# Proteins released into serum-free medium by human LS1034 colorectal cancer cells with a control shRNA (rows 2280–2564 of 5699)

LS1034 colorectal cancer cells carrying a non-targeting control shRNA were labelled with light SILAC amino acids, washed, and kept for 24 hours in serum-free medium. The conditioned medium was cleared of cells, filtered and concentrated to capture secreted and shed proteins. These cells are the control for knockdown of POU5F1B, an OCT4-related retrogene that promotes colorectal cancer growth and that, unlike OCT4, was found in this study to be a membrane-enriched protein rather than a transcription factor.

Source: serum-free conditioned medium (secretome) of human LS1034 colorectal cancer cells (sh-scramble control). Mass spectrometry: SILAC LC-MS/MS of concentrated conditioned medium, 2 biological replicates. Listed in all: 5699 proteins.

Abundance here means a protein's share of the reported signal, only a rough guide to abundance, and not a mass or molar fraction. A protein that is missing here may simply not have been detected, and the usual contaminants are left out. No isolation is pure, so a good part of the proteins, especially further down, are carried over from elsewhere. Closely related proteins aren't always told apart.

BPHL: 18 ppm, annotated in: mitochondrion; USP47: 18 ppm, annotated in: cytoplasm; SMOC2: 18 ppm, annotated in: secreted and extracellular space; C1QTNF3: 18 ppm, annotated in: secreted; MDK: 18 ppm, annotated in: secreted; RHOBTB3: 18 ppm, annotated in: Golgi; SNRPE: 18 ppm, annotated in: cytoplasm and cytosol; NR2C2AP: 18 ppm, annotated in: nucleus; ARMC5: 18 ppm, annotated in: nucleus and chromosome; INTS14: 18 ppm, annotated in: nucleus; ITFG1: 18 ppm, annotated in: secreted and membrane; MGAT5: 18 ppm, annotated in: Golgi and secreted; AMIGO2: 18 ppm, annotated in: cell membrane and nucleus; COMMD9: 18 ppm, annotated in: nucleus and cytoplasmic vesicle; USP8: 18 ppm, annotated in: cytoplasm and nucleus; ARHGAP23: 18 ppm; TNFRSF10A: 18 ppm, annotated in: cell membrane and membrane raft; CLIC4: 18 ppm, annotated in: cytoplasm and cytoskeleton; LRPAP1: 18 ppm, annotated in: rough endoplasmic reticulum lumen and endoplasmic reticulum; GNB1: 18 ppm; UBQLN2: 18 ppm, annotated in: cytoplasm and nucleus; CPT2: 18 ppm, seen in 1 of 2, annotated in: mitochondrion; AIF1L: 18 ppm, annotated in: cytoplasm and cytoskeleton.
IL1RAP: 18 ppm, annotated in: cell membrane and secreted; MAN1A2: 18 ppm, annotated in: Golgi; SLK: 18 ppm, annotated in: cytoplasm; PPP1CC: 18 ppm, annotated in: cytoplasm and nucleus; SRP19: 18 ppm, annotated in: cytoplasm and nucleus; MANEAL: 18 ppm, annotated in: Golgi; PRMT3: 18 ppm, annotated in: cytoplasm and cytosol; NEK9: 17 ppm, annotated in: cytoplasm and nucleus; CRYBG2: 17 ppm; HDHD3: 17 ppm; TRAPPC3: 17 ppm, annotated in: Golgi and endoplasmic reticulum; PRPS2: 17 ppm; FHIT: 17 ppm, annotated in: cytoplasm and mitochondrion; MPRIP: 17 ppm; SQSTM1: 17 ppm, annotated in: cytoplasmic vesicle and autophagosome; IRF3: 17 ppm, annotated in: cytoplasm and nucleus; HMGN5: 17 ppm, annotated in: nucleus; RPS27L: 17 ppm; LZTFL1: 17 ppm, annotated in: cytoplasm; LHPP: 17 ppm, annotated in: cytoplasm and nucleus; CCS: 17 ppm, annotated in: cytoplasm; TRIM16: 17 ppm, annotated in: cytoplasm; SYNE1: 17 ppm, annotated in: nucleus and cytoplasm.
TSPAN15: 17 ppm, annotated in: cell membrane and late endosome membrane; DGCR2: 17 ppm, annotated in: membrane; HP1BP3: 17 ppm, annotated in: nucleus and chromosome; CDHR2: 17 ppm, annotated in: apical cell membrane and cell projection; INTS3: 17 ppm, annotated in: nucleus and cytoplasm; LRP5: 17 ppm, annotated in: membrane and endoplasmic reticulum; TBCD: 17 ppm, annotated in: cell junction and tight junction; CALCOCO2: 17 ppm, annotated in: cytoplasm and perinuclear region; CHID1: 17 ppm, annotated in: secreted and lysosome; ATXN10: 17 ppm, annotated in: cytoplasm and perinuclear region; HSF1: 17 ppm, annotated in: nucleus and cytoplasm; UFL1: 17 ppm, annotated in: endoplasmic reticulum and cytoplasm; CHLSN: 17 ppm, annotated in: secreted; SPECC1: 17 ppm, annotated in: nucleus and membrane; ZBTB7B: 17 ppm, annotated in: nucleus; DNAJA2: 17 ppm, annotated in: membrane; UBE3A: 17 ppm, annotated in: cytoplasm and nucleus; CPSF3: 17 ppm, annotated in: nucleus; ADAM22: 17 ppm, annotated in: cell membrane and cell projection; RPL34: 17 ppm, annotated in: cytoplasm and cytosol; DDX49: 17 ppm, annotated in: nucleus and nucleolus; CHPF: 17 ppm, annotated in: Golgi and cytoplasm; ANKRD11: 17 ppm, seen in 1 of 2, annotated in: nucleus.
SOWAHC: 17 ppm; FGFR1: 17 ppm, annotated in: cell membrane and nucleus; LRRC40: 17 ppm; PAPPA: 17 ppm, annotated in: secreted; UTP25: 17 ppm, annotated in: nucleus and nucleolus; RABGGTB: 17 ppm; PLB1: 16 ppm, annotated in: apical cell membrane; CST6: 16 ppm, annotated in: secreted; MMP1: 16 ppm, annotated in: secreted and extracellular space; C12orf57: 16 ppm, annotated in: cytoplasm; LYN: 16 ppm, annotated in: cell membrane and nucleus; ITGB6: 16 ppm, annotated in: cell membrane and cell junction; RAB4A: 16 ppm, annotated in: membrane and cytoplasm; EXOSC8: 16 ppm, annotated in: cytoplasm and nucleus; JCHAIN: 16 ppm, annotated in: secreted; IGBP1: 16 ppm, annotated in: cytoplasm; SRC: 16 ppm, annotated in: cell membrane and mitochondrion; IFIT3: 16 ppm, annotated in: cytoplasm and mitochondrion; PTPRU: 16 ppm, annotated in: cell junction and cell membrane; ARAP1: 16 ppm, annotated in: cytoplasm and Golgi; RAMAC/RAMACL: 16 ppm, annotated in: nucleus; MOCS2: 16 ppm, annotated in: cytoplasm and cytosol; SEC24D: 16 ppm, annotated in: cytoplasmic vesicle and copii-coated vesicle membrane.
AAMDC: 16 ppm, annotated in: cytoplasm; SSBP1: 16 ppm, annotated in: mitochondrion; DNAJC1: 16 ppm, annotated in: endoplasmic reticulum and nucleus; SRM: 16 ppm; VPS25: 16 ppm, annotated in: cytoplasm and endosome membrane; GNPTG: 16 ppm, annotated in: secreted and Golgi; ATP6V1E1/ATP6V1E2: 16 ppm, annotated in: apical cell membrane and cytoplasmic vesicle; MINK1: 16 ppm, annotated in: cytoplasm and postsynaptic density; CAVIN1: 16 ppm, annotated in: membrane and caveola; WDR13: 16 ppm, annotated in: nucleus; ITFG2: 16 ppm, annotated in: lysosome; UBE2S: 16 ppm; ITPA: 16 ppm, annotated in: cytoplasm; RPL26: 16 ppm, annotated in: cytoplasm; SHB: 16 ppm, annotated in: cytoplasm and cell membrane; SAFB2: 16 ppm, annotated in: cytoplasm and nucleus; CDH23: 16 ppm, annotated in: cell membrane; SWAP70: 16 ppm, annotated in: cytoplasm and cell membrane; WWP2: 16 ppm, annotated in: nucleus; MON2: 16 ppm, annotated in: early endosome membrane; SCP2: 16 ppm, annotated in: peroxisome and cytoplasm; LSM12: 16 ppm, annotated in: cytoplasm; KDM2A: 16 ppm, annotated in: nucleus and nucleoplasm.
NIPSNAP3A: 16 ppm, annotated in: cytoplasm and cytosol; CYFIP1: 16 ppm, annotated in: cytoplasm and perinuclear region; SPARC: 16 ppm, annotated in: secreted and extracellular space; UBE2C: 16 ppm; DNAJA1: 16 ppm, annotated in: membrane and cytoplasm; BORCS7: 16 ppm, annotated in: lysosome; PPIP5K2: 16 ppm, seen in 1 of 2, annotated in: cytoplasm and cytosol; IMMT: 16 ppm, annotated in: mitochondrion; ACSL5: 16 ppm, annotated in: mitochondrion and endoplasmic reticulum; CFD: 16 ppm, annotated in: secreted; CCND2: 16 ppm, annotated in: nucleus and cytoplasm; NHP2: 16 ppm, annotated in: nucleus and nucleolus; DLD: 16 ppm, annotated in: mitochondrion and nucleus; CARD19: 16 ppm, annotated in: nucleus and endoplasmic reticulum; MPZL1: 16 ppm, annotated in: membrane; PRG4: 16 ppm, annotated in: secreted; TIA1: 16 ppm, annotated in: nucleus and cytoplasm; FAM3A: 15 ppm, annotated in: secreted; PI4K2A: 15 ppm, annotated in: Golgi and membrane raft; UQCRH: 15 ppm, annotated in: mitochondrion; LPIN1: 15 ppm, annotated in: cytoplasm and cytosol; STRN4: 15 ppm, annotated in: cytoplasm; RLN2: 15 ppm, annotated in: secreted.
SUCLG1: 15 ppm, annotated in: mitochondrion; CTBP2: 15 ppm, annotated in: nucleus and synapse; RUFY1: 15 ppm, annotated in: early endosome membrane; BUD13: 15 ppm, annotated in: nucleus; PDGFA: 15 ppm, annotated in: secreted; PRIM1: 15 ppm; GOLGA1: 15 ppm, annotated in: Golgi and cytoplasmic vesicle; LZIC: 15 ppm; TXNRD2: 15 ppm, annotated in: mitochondrion; CUL4A: 15 ppm; TIMP3: 15 ppm, annotated in: secreted and extracellular space; CCDC91: 15 ppm, annotated in: membrane and Golgi; GPX1: 15 ppm, annotated in: cytoplasm and mitochondrion; EMD: 15 ppm, annotated in: nucleus; BLTP1: 15 ppm, annotated in: cell membrane and endoplasmic reticulum; DPP8: 15 ppm, annotated in: cytoplasm; IPO11: 15 ppm, annotated in: cytoplasm and nucleus; PPP1R8: 15 ppm, annotated in: nucleus and cytoplasm; SAP18: 15 ppm, annotated in: nucleus and cytoplasm; FLNC: 15 ppm, annotated in: cytoplasm and membrane; SRSF11: 15 ppm, annotated in: nucleus; IL23R: 15 ppm, annotated in: cell membrane; PPP6R1: 15 ppm, annotated in: cytoplasm.
BCAR1: 15 ppm, annotated in: cell junction and focal adhesion; PPIL4: 15 ppm, annotated in: nucleus; ATF7IP: 15 ppm, annotated in: nucleus; RBM22: 15 ppm, annotated in: nucleus and cytoplasm; PUS7: 15 ppm, annotated in: nucleus; MINDY3: 15 ppm, annotated in: nucleus; TM9SF2: 15 ppm, annotated in: endosome membrane and Golgi; DNAJB1: 15 ppm, annotated in: cytoplasm and nucleus; ARHGAP18: 15 ppm, annotated in: cytoplasm; EDC4: 15 ppm, annotated in: cytoplasm and p-body; PCSK5: 15 ppm, annotated in: secreted and endomembrane system; PRRC2B: 15 ppm; TIMM13: 15 ppm, annotated in: mitochondrion; EPN1: 15 ppm, annotated in: cytoplasm and cell membrane; B4GALT4: 15 ppm, annotated in: Golgi and secreted; FTL: 15 ppm, annotated in: cytoplasmic vesicle and autophagosome; PARP14: 15 ppm, annotated in: nucleus and cytoplasm; IL10RB: 15 ppm, annotated in: membrane; TSKU: 15 ppm, annotated in: secreted; NPC1: 15 ppm, annotated in: late endosome membrane and lysosome; MDP1: 15 ppm; CCDC43: 15 ppm; GIGYF2: 15 ppm.
SDHA: 15 ppm, annotated in: mitochondrion; ZNF830: 15 ppm, annotated in: nucleus and chromosome; OSBPL11: 15 ppm, annotated in: late endosome membrane and Golgi; MAPK9: 15 ppm, annotated in: cytoplasm and nucleus; ARFIP1: 15 ppm, annotated in: Golgi; ANKRD26: 15 ppm; GGA3: 14 ppm, annotated in: Golgi and endosome membrane; FLII: 14 ppm, annotated in: nucleus and cytoplasm; CPSF2: 14 ppm, annotated in: nucleus; TTC38: 14 ppm; RWDD1: 14 ppm; NT5C3A: 14 ppm, annotated in: cytoplasm and endoplasmic reticulum; PPME1: 14 ppm; PPFIA1: 14 ppm, annotated in: cytoplasm and cell cortex; CARNMT1: 14 ppm, annotated in: cytoplasm and cytosol; LRRC15: 14 ppm, annotated in: cell membrane; FIP1L1: 14 ppm, annotated in: nucleus; SETD7: 14 ppm, annotated in: nucleus and chromosome; EFCC1: 14 ppm; ENOSF1: 14 ppm, annotated in: mitochondrion; AIDA: 14 ppm; GSK3A: 14 ppm; PRKCI: 14 ppm, annotated in: cytoplasm and membrane.
EPS15: 14 ppm, annotated in: cytoplasm and cell membrane; PDZD8: 14 ppm, annotated in: endoplasmic reticulum; CTNNBL1: 14 ppm, annotated in: nucleus and cytoplasm; ERICH6B: 14 ppm, seen in 1 of 2; CASP7: 14 ppm, annotated in: cytoplasm and cytosol; ABLIM1: 14 ppm, annotated in: cytoplasm and cytoskeleton; MEAK7: 14 ppm, annotated in: membrane and cytoplasm; CLMN: 14 ppm, annotated in: membrane; B3GLCT: 14 ppm, annotated in: endoplasmic reticulum; DTD2: 14 ppm, annotated in: cytoplasm; ADO: 14 ppm; FARSA: 14 ppm, annotated in: cytoplasm; STX4: 14 ppm, annotated in: cell membrane and cell projection; SYNJ2BP: 14 ppm, annotated in: mitochondrion; HIBADH: 14 ppm, annotated in: mitochondrion; PTPN1: 14 ppm, annotated in: endoplasmic reticulum; NUFIP2: 14 ppm, annotated in: nucleus and cytoplasm; TSPAN6: 14 ppm, annotated in: membrane; TOP2A: 14 ppm, annotated in: cytoplasm and nucleus; DMKN: 14 ppm, annotated in: secreted; PCK2: 14 ppm, annotated in: mitochondrion; CREB1/CREM: 14 ppm, annotated in: nucleus; ANKFY1: 14 ppm, annotated in: cytoplasm and endosome membrane.
SRRM1: 14 ppm, annotated in: nucleus; PKP1: 14 ppm, annotated in: cell junction and desmosome; LRRFIP2: 14 ppm; HTATIP2: 14 ppm, annotated in: cytoplasm; BCOR: 14 ppm, seen in 1 of 2, annotated in: nucleus; GABPA: 14 ppm, annotated in: nucleus; SFSWAP: 14 ppm, annotated in: nucleus; ARHGEF5: 14 ppm, annotated in: cytoplasm and nucleus; BCLAF1: 14 ppm, annotated in: cytoplasm and nucleus; KIF11: 14 ppm, annotated in: cytoplasm and cytoskeleton; DCP1A: 14 ppm, annotated in: cytoplasm and p-body; NXT1: 14 ppm, annotated in: nucleus and cytoplasm; ME2: 14 ppm, annotated in: mitochondrion; RAD21: 14 ppm, annotated in: nucleus and chromosome; SRXN1: 14 ppm, annotated in: cytoplasm; CDHR1: 14 ppm, annotated in: cell membrane; HAT1: 14 ppm, annotated in: nucleus and mitochondrion; SETD3: 14 ppm, annotated in: cytoplasm and nucleus; TNIK: 14 ppm, annotated in: nucleus and cytoplasm; WDR55: 14 ppm, annotated in: nucleus and nucleolus; CELSR2: 13 ppm, annotated in: cell membrane; PAXX: 13 ppm, annotated in: nucleus and chromosome; FOCAD: 13 ppm, annotated in: cell junction and focal adhesion.
RPL18: 13 ppm, annotated in: cytoplasm and cytosol; DCTN4: 13 ppm, annotated in: cytoplasm and cytoskeleton; ZBTB8OS: 13 ppm; CCDC50: 13 ppm, annotated in: cytoplasm; LYPLAL1: 13 ppm, annotated in: cytoplasm and cytosol; WDR44: 13 ppm, annotated in: cytoplasm and cytosol; FAF2: 13 ppm, annotated in: cytoplasm and lipid droplet; GFM1: 13 ppm, annotated in: mitochondrion; ZFYVE19: 13 ppm, annotated in: cytoplasm and cytoskeleton; EHBP1L1: 13 ppm, annotated in: endosome; CELF1: 13 ppm, annotated in: nucleus and cytoplasm; KPNA6: 13 ppm; MAPK13: 13 ppm; RSL1D1: 13 ppm, annotated in: nucleus and nucleolus; TLE3: 13 ppm, annotated in: nucleus; EREG: 13 ppm, annotated in: secreted and extracellular space; RCN2: 13 ppm, annotated in: endoplasmic reticulum; MTMR6: 13 ppm, annotated in: cytoplasm and endoplasmic reticulum; PDLIM2: 13 ppm, annotated in: cytoplasm and nucleus; IL13RA1: 13 ppm, annotated in: membrane; UBE2H: 13 ppm; CPQ: 13 ppm, annotated in: endoplasmic reticulum and Golgi; SLC39A14: 13 ppm, annotated in: cell membrane and apical cell membrane.
PACSIN3: 13 ppm, annotated in: cytoplasm and cell membrane; SPTB: 13 ppm, annotated in: cytoplasm and cytoskeleton; TGFBR1: 13 ppm, annotated in: cell membrane and cell junction; PAF1: 13 ppm, annotated in: nucleus; WRAP53: 13 ppm, annotated in: nucleus and cajal body; UNC119B: 13 ppm, annotated in: cell projection and cilium; PKP3: 13 ppm, annotated in: nucleus and cell junction; FHL1: 13 ppm, seen in 1 of 2, annotated in: cytoplasm and nucleus; EXOSC5: 13 ppm, annotated in: nucleus and nucleolus.